**Os08g0447300 protein (Os08g0447300), Oryza sativa**

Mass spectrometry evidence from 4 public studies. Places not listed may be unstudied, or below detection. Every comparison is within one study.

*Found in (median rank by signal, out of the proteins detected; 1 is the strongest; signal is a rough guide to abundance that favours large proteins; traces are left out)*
leaf; rank 3800 of 7500 (3 studies, 2100 to 4700)
seed; rank 3400 of 6000 (1 study)

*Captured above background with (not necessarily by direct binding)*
pull-downs from native extracts of 2-week-old rice seedlings; pull-down from GPX1-overexpressing line vs wild type: 3.4-fold (n=3)